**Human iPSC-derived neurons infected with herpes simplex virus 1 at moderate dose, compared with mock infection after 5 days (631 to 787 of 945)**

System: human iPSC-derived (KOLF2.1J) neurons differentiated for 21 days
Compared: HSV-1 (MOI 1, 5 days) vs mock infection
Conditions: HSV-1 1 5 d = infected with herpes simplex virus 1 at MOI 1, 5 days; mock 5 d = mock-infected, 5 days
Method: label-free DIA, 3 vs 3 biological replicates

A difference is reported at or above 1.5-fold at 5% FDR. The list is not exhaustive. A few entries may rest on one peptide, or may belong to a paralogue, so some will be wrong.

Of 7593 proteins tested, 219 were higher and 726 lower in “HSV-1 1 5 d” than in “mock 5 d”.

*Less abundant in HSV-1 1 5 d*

| symbol | accession | description | factor | replicates agreeing |
| --- | --- | --- | --- | --- |
| LDHA | P00338 | L-lactate dehydrogenase A chain | 1.8-fold | 3/3 |
| SHC4/SHC1 | Q6S5L8 | SHC-transforming protein 4 | 1.8-fold | 3/3 |
| SCD5 | Q86SK9 | Stearoyl-CoA desaturase 5 | 1.8-fold | 3/3 |
| MAL2 | Q969L2 | Protein MAL2 | 1.8-fold | 3/3 |
| FAM171A2 | A8MVW0 | Protein FAM171A2 | 1.8-fold | 3/3 |
| LRRC20 | Q8TCA0 | Leucine-rich repeat-containing protein 20 | 1.8-fold | 3/3 |
| NACC1 | Q96RE7 | Nucleus accumbens-associated protein 1 | 1.8-fold | 3/3 |
| ZNF536 | O15090 | Zinc finger protein 536 | 1.8-fold | 3/3 |
| DAG1 | Q14118 | Dystroglycan 1 | 1.8-fold | 3/3 |
| NDUFB1 | O75438 | NADH dehydrogenase [ubiquinone] 1 beta subcomplex subunit 1 | 1.8-fold | 3/3 |
| ZFAND1 | Q8TCF1 | AN1-type zinc finger protein 1 | 1.8-fold | 3/3 |
| KCNA3/KCNA5/KCNA2/… | P22001 | Potassium voltage-gated channel subfamily A member 3 | 1.8-fold | 3/3 |
| CPEB3 | Q8NE35 | Cytoplasmic polyadenylation element-binding protein 3 | 1.8-fold | 3/3 |
| TPI1 | P60174 | Triosephosphate isomerase | 1.8-fold | 3/3 |
| ZFAND2B | Q8WV99 | AN1-type zinc finger protein 2B | 1.8-fold | 3/3 |
| SCG2 | P13521 | Secretogranin-2 | 1.8-fold | 3/3 |
| NGDN | Q8NEJ9 | Neuroguidin | 1.8-fold | 3/3 |
| SPIN1 | Q9Y657 | Spindlin-1 | 1.8-fold | 3/3 |
| MRPL41 | Q8IXM3 | Large ribosomal subunit protein mL41 | 1.8-fold | 3/3 |
| SUN2 | Q9UH99 | SUN domain-containing protein 2 | 1.8-fold | 3/3 |
| MACO1 | Q8N5G2 | Macoilin | 1.8-fold | 3/3 |
| PTMS | P20962 | Parathymosin | 1.8-fold | 3/3 |
| SF3A1 | Q15459 | Splicing factor 3A subunit 1 | 1.8-fold | 3/3 |
| SLX9 | Q9NSI2 | Ribosome biogenesis protein SLX9 homolog | 1.8-fold | 3/3 |
| EIF1B/EIF1 | O60739 | Eukaryotic translation initiation factor 1b | 1.8-fold | 3/3 |
| HPS6 | Q86YV9 | BLOC-2 complex member HPS6 | 1.8-fold | 3/3 |
| PRKAR1B | P31321 | cAMP-dependent protein kinase type I-beta regulatory subunit | 1.8-fold | 3/3 |
| KTN1 | Q86UP2 | Kinectin | 1.8-fold | 3/3 |
| ARSK | Q6UWY0 | Arylsulfatase K | 1.8-fold | 2/2 |
| APLP2 | Q06481 | Amyloid beta precursor like protein 2 | 1.8-fold | 3/3 |
| TXN2 | Q99757 | Thioredoxin, mitochondrial | 1.8-fold | 3/3 |
| MRPL14 | Q6P1L8 | Large ribosomal subunit protein uL14m | 1.8-fold | 3/3 |
| DDI2 | Q5TDH0 | Protein DDI1 homolog 2 | 1.8-fold | 3/3 |
| SLC3A2 | P08195 | Amino acid transporter heavy chain SLC3A2 | 1.8-fold | 3/3 |
| XIAP | P98170 | E3 ubiquitin-protein ligase XIAP | 1.8-fold | 3/3 |
| CPLX2 | Q6PUV4 | Complexin-2 | 1.8-fold | 3/3 |
| NUDT14 | O95848 | Uridine diphosphate glucose pyrophosphatase NUDT14 | 1.8-fold | 3/3 |
| SF1 | Q15637 | Splicing factor 1 | 1.8-fold | 3/3 |
| PHACTR1 | Q9C0D0 | Phosphatase and actin regulator 1 | 1.8-fold | 3/3 |
| CYGB | Q8WWM9 | Cytoglobin | 1.8-fold | 3/3 |
| GOT1 | P17174 | Aspartate aminotransferase, cytoplasmic | 1.8-fold | 3/3 |
| VMA12 | Q8N511 | Vacuolar ATPase assembly protein VMA12 | 1.8-fold | 3/3 |
| GNS | P15586 | N-acetylglucosamine-6-sulfatase | 1.8-fold | 3/3 |
| NDRG4 | Q9ULP0 | Protein NDRG4 | 1.8-fold | 3/3 |
| SPTBN4 | Q9H254 | Spectrin beta chain, non-erythrocytic 4 | 1.8-fold | 3/3 |
| GABARAPL1 | Q9H0R8 | Gamma-aminobutyric acid receptor-associated protein-like 1 | 1.8-fold | 3/3 |
| NDRG3 | Q9UGV2 | Protein NDRG3 | 1.8-fold | 3/3 |
| CPEB4 | Q17RY0 | Cytoplasmic polyadenylation element-binding protein 4 | 1.8-fold | 3/3 |
| DKK3 | Q9UBP4 | Dickkopf-related protein 3 | 1.8-fold | 3/3 |
| LGALS3BP | Q08380 | Galectin-3-binding protein | 1.8-fold | 3/3 |
| OAT | P04181 | Ornithine aminotransferase, mitochondrial | 1.8-fold | 3/3 |
| MIF | P14174 | Macrophage migration inhibitory factor | 1.8-fold | 3/3 |
| SLC4A10 | Q6U841 | Sodium-driven chloride bicarbonate exchanger | 1.8-fold | 3/3 |
| SCN9A | Q15858 | Sodium channel protein type 9 subunit alpha | 1.8-fold | 3/3 |
| CPEB2 | Q7Z5Q1 | Cytoplasmic polyadenylation element-binding protein 2 | 1.8-fold | 3/3 |
| KIF5A | Q12840 | Kinesin heavy chain isoform 5A | 1.7-fold | 3/3 |
| TXNDC17 | Q9BRA2 | Thioredoxin domain-containing protein 17 | 1.7-fold | 3/3 |
| WBP11 | Q9Y2W2 | WW domain-binding protein 11 | 1.7-fold | 3/3 |
| SLC1A2 | P43004 | Excitatory amino acid transporter 2 | 1.7-fold | 3/3 |
| TRPC4/TRPC5 | Q9UBN4 | Short transient receptor potential channel 4 | 1.7-fold | 2/2 |
| SNRNP27 | Q8WVK2 | U4/U6.U5 small nuclear ribonucleoprotein 27 kDa protein | 1.7-fold | 3/3 |
| YTHDF1/YTHDF3 | Q9BYJ9 | YTH domain-containing family protein 1 | 1.7-fold | 3/3 |
| UBE2N | P61088 | Ubiquitin-conjugating enzyme E2 N | 1.7-fold | 3/3 |
| SERPINB6/SERPINB8 | P35237 | Serpin B6 | 1.7-fold | 3/3 |
| SMPD1 | P17405 | Sphingomyelin phosphodiesterase | 1.7-fold | 3/3 |
| BTBD9 | Q96Q07 | BTB/POZ domain-containing protein 9 | 1.7-fold | 3/3 |
| ERC1 | Q8IUD2 | ELKS/Rab6-interacting/CAST family member 1 | 1.7-fold | 3/3 |
| FGF13 | Q92913 | Fibroblast growth factor 13 | 1.7-fold | 3/3 |
| ITCH | Q96J02 | E3 ubiquitin-protein ligase Itchy homolog | 1.7-fold | 3/3 |
| SRP14 | P37108 | Signal recognition particle 14 kDa protein | 1.7-fold | 3/3 |
| PPP1R14B | Q96C90 | Protein phosphatase 1 regulatory subunit 14B | 1.7-fold | 3/3 |
| TMEM106B | Q9NUM4 | Transmembrane protein 106B | 1.7-fold | 3/3 |
| CNN3 | Q15417 | Calponin-3 | 1.7-fold | 3/3 |
| PCDHA4 | Q9UN74 | Protocadherin alpha-4 | 1.7-fold | 3/3 |
| EPHA4 | P54764 | Ephrin type-A receptor 4 | 1.7-fold | 3/3 |
| NEU1 | Q99519 | Sialidase-1 | 1.7-fold | 2/2 |
| SPATA33 | Q96N06 | Spermatogenesis-associated protein 33 | 1.7-fold | 3/3 |
| PTPA | Q15257 | Serine/threonine-protein phosphatase 2A activator | 1.7-fold | 3/3 |
| TENM2 | Q9NT68 | Teneurin-2 | 1.7-fold | 3/3 |
| ETFRF1 | Q6IPR1 | Electron transfer flavoprotein regulatory factor 1 | 1.7-fold | 3/3 |
| DTNA | Q9Y4J8 | Dystrobrevin alpha | 1.7-fold | 3/3 |
| SPECC1 | Q5M775 | Cytospin-B | 1.7-fold | 3/3 |
| FABP5 | Q01469 | Fatty acid-binding protein 5 | 1.7-fold | 3/3 |
| RSRC2 | Q7L4I2 | Arginine/serine-rich coiled-coil protein 2 | 1.7-fold | 3/3 |
| PLD3 | Q8IV08 | 5'-3' exonuclease PLD3 | 1.7-fold | 3/3 |
| SEPHS2 | Q99611 | Selenide, water dikinase 2 | 1.7-fold | 3/3 |
| TMOD2 | Q9NZR1 | Tropomodulin-2 | 1.7-fold | 3/3 |
| PFDN6 | O15212 | Prefoldin subunit 6 | 1.7-fold | 3/3 |
| ATRN | O75882 | Attractin | 1.7-fold | 3/3 |
| FAM171B | Q6P995 | Protein FAM171B | 1.7-fold | 3/3 |
| SH3BGRL3 | Q9H299 | SH3 domain-binding glutamic acid-rich-like protein 3 | 1.7-fold | 3/3 |
| VWA5A | O00534 | von Willebrand factor A domain-containing protein 5A | 1.7-fold | 3/3 |
| GFPT1 | Q06210 | Glutamine--fructose-6-phosphate aminotransferase [isomerizing] 1 | 1.7-fold | 3/3 |
| KDM5B | Q9UGL1 | Lysine-specific demethylase 5B | 1.7-fold | 3/3 |
| POLR2A | P24928 | DNA-directed RNA polymerase II subunit RPB1 | 1.7-fold | 3/3 |
| GTF2F1 | P35269 | General transcription factor IIF subunit 1 | 1.7-fold | 3/3 |
| TUSC2 | O75896 | Tumor suppressor candidate 2 | 1.7-fold | 3/3 |
| COL6A1 | P12109 | Collagen alpha-1(VI) chain | 1.7-fold | 3/3 |
| ATCAY | Q86WG3 | Caytaxin | 1.7-fold | 3/3 |
| CTIF | O43310 | CBP80/20-dependent translation initiation factor | 1.7-fold | 3/3 |
| EBNA1BP2 | Q99848 | Probable rRNA-processing protein EBP2 | 1.7-fold | 3/3 |
| TRIOBP | Q9H2D6 | TRIO and F-actin-binding protein | 1.7-fold | 3/3 |
| HAX1 | O00165 | HCLS1-associated protein X-1 | 1.7-fold | 3/3 |
| TMCC3 | Q9ULS5 | Transmembrane and coiled-coil domain protein 3 | 1.7-fold | 3/3 |
| DTD2 | Q96FN9 | D-aminoacyl-tRNA deacylase 2 | 1.7-fold | 3/3 |
| SLC35A4 | L0R6Q1 | SLC35A4 upstream open reading frame protein | 1.7-fold | 3/3 |
| BAIAP2 | Q9UQB8 | BAR/IMD domain-containing adapter protein 2 | 1.7-fold | 3/3 |
| GABRB3 | P28472 | Gamma-aminobutyric acid receptor subunit beta-3 | 1.7-fold | 3/3 |
| ITFG2 | Q969R8 | KICSTOR complex protein ITFG2 | 1.7-fold | 3/3 |
| CBLN1 | P23435 | Cerebellin-1 | 1.7-fold | 3/3 |
| BACH2 | Q9BYV9 | Transcription regulator protein BACH2 | 1.7-fold | 3/3 |
| VAPB | O95292 | Vesicle-associated membrane protein-associated protein B/C | 1.7-fold | 3/3 |
| RPAP3 | Q9H6T3 | RNA polymerase II-associated protein 3 | 1.7-fold | 3/3 |
| GLT8D1 | Q68CQ7 | Glycosyltransferase 8 domain-containing protein 1 | 1.7-fold | 3/3 |
| SMIM12 | Q96EX1 | Small integral membrane protein 12 | 1.7-fold | 3/3 |
| TCEA1/TCEA2 | P23193 | Transcription elongation factor A protein 1 | 1.7-fold | 3/3 |
| TRIM27 | P14373 | Zinc finger protein RFP | 1.7-fold | 3/3 |
| LRRFIP2 | Q9Y608 | Leucine-rich repeat flightless-interacting protein 2 | 1.7-fold | 3/3 |
| INHBE | P58166 | Inhibin beta E chain | 1.7-fold | 3/3 |
| UBFD1 | O14562 | Ubiquitin domain-containing protein UBFD1 | 1.7-fold | 3/3 |
| TDP2 | O95551 | Tyrosyl-DNA phosphodiesterase 2 | 1.7-fold | 3/3 |
| ZFP91 | Q96JP5 | E3 ubiquitin-protein ligase ZFP91 | 1.7-fold | 3/3 |
| NTM | Q9P121 | Neurotrimin | 1.7-fold | 3/3 |
| PTPRU | Q92729 | Receptor-type tyrosine-protein phosphatase U | 1.7-fold | 3/3 |
| PHACTR4 | Q8IZ21 | Phosphatase and actin regulator 4 | 1.7-fold | 3/3 |
| FADS2 | O95864 | Acyl-CoA 6-desaturase | 1.7-fold | 3/3 |
| ZC4H2 | Q9NQZ6 | Zinc finger C4H2 domain-containing protein | 1.7-fold | 2/2 |
| RPL23A | P62750 | Large ribosomal subunit protein uL23 | 1.7-fold | 3/3 |
| SLC7A5 | Q01650 | Large neutral amino acids transporter small subunit 1 | 1.7-fold | 3/3 |
| HMGCR | P04035 | 3-hydroxy-3-methylglutaryl-coenzyme A reductase | 1.7-fold | 3/3 |
| MRPS31 | Q92665 | Small ribosomal subunit protein mS31 | 1.7-fold | 3/3 |
| ANKH | Q9HCJ1 | Mineralization regulator ANKH | 1.7-fold | 3/3 |
| KDM4B | O94953 | Lysine-specific demethylase 4B | 1.7-fold | 3/3 |
| B4GAT1 | O43505 | Beta-1,4-glucuronyltransferase 1 | 1.7-fold | 3/3 |
| MSMO1 | Q15800 | Methylsterol monooxygenase 1 | 1.7-fold | 3/3 |
| ISCU | Q9H1K1 | Iron-sulfur cluster assembly enzyme ISCU | 1.7-fold | 3/3 |
| CADM3 | Q8N126 | Cell adhesion molecule 3 | 1.7-fold | 3/3 |
| BUD31 | P41223 | Protein BUD31 homolog | 1.7-fold | 3/3 |
| RDX | P35241 | Radixin | 1.7-fold | 3/3 |
| RTF2 | Q9BY42 | Replication termination factor 2 | 1.7-fold | 3/3 |
| BTF3L4 | Q96K17 | Transcription factor BTF3 homolog 4 | 1.7-fold | 3/3 |
| SLC6A17 | Q9H1V8 | Sodium-dependent neutral amino acid transporter SLC6A17 | 1.6-fold | 3/3 |
| GPATCH1 | Q9BRR8 | G patch domain-containing protein 1 | 1.6-fold | 3/3 |
| UQCR10 | Q9UDW1 | Cytochrome b-c1 complex subunit 9 | 1.6-fold | 3/3 |
| NCOA7 | Q8NI08 | Nuclear receptor coactivator 7 | 1.6-fold | 3/3 |
| SPAG9 | O60271 | C-Jun-amino-terminal kinase-interacting protein 4 | 1.6-fold | 3/3 |
| SLC16A7 | O60669 | Monocarboxylate transporter 2 | 1.6-fold | 3/3 |
| RAB3IL1 | Q8TBN0 | Guanine nucleotide exchange factor for Rab-3A | 1.6-fold | 3/3 |
| MYT1 | Q01538 | Myelin transcription factor 1 | 1.6-fold | 3/3 |
| PLA2G15 | Q8NCC3 | Lysosomal phospholipase A and acyltransferase | 1.6-fold | 3/3 |
| CTSZ | Q9UBR2 | Cathepsin Z | 1.6-fold | 3/3 |
| SYNRG | Q9UMZ2 | Synergin gamma | 1.6-fold | 3/3 |
| ELP3 | Q9H9T3 | Elongator complex protein 3 | 1.6-fold | 3/3 |
| TPPP | O94811 | Tubulin polymerization-promoting protein | 1.6-fold | 3/3 |
| TBC1D20 | Q96BZ9 | TBC1 domain family member 20 | 1.6-fold | 3/3 |
| CAB39L/CAB39 | Q9H9S4 | Calcium-binding protein 39-like | 1.6-fold | 3/3 |
| CPNE5/CPNE8 | Q9HCH3 | Copine-5 | 1.6-fold | 3/3 |